**Spa17, Sperm surface protein Sp17, Rattus norvegicus**

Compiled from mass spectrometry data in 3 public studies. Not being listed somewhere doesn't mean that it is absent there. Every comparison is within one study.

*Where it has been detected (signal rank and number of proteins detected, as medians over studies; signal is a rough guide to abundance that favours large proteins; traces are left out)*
  testis | no. 250 of 4400 (2 studies, 160 to 330)
  Sertoli cells | no. 1900 of 4400 (1 study)
  spermatids | no. 2400 of 4200 (1 study)

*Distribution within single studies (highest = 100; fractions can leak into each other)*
  testis 100, kidney 2, lung 2

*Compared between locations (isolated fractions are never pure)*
  Rattus norvegicus; testis vs kidney: 46× higher (n=4)